## Vitis vinifera DUF3700 domain-containing protein (VITISV_028800)

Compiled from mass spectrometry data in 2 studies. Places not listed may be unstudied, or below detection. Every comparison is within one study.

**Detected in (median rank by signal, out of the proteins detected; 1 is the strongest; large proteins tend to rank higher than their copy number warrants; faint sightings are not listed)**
berry skin (Vitis vinifera with Vitis labrusca); no. 96 of 820 (1 study)
berry skin; no. 120 of 1000 (1 study)
berry skin (Vitis vinifera with Vitis berlandieri with Vitis riparia); no. 140 of 1000 (1 study)
leaf petiole (Vitis vinifera with Grapevine red blotch virus); no. 710 of 4000 (1 study)
leaf petiole; no. 800 of 3900 (1 study)
young leaf; no. 640 of 2400 (1 study)
young leaf (Vitis vinifera with Grapevine red blotch virus); no. 650 of 2400 (1 study)
leaf (Vitis vinifera with Grapevine red blotch virus); no. 960 of 3000 (1 study)
leaf; no. 1100 of 2900 (1 study)